## Danio rerio lrrc17 (Leucine rich repeat containing 17)

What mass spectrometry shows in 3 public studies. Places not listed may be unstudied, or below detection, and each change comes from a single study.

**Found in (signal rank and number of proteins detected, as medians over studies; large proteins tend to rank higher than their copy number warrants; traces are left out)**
larval trunk; rank 1800 of 6800 (1 study)
atrium; rank 1900 of 5300 (1 study)
ventricle; rank 3300 of 5000 (1 study)

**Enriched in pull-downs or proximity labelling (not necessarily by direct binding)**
fully decellularized vs native whole ventricles [ventricles of adult zebrafish hearts]: quantified only in fully decellularized (n=3)
half-decellularized vs native whole ventricles [ventricles of adult zebrafish hearts]: quantified only in half decellularized (n=3)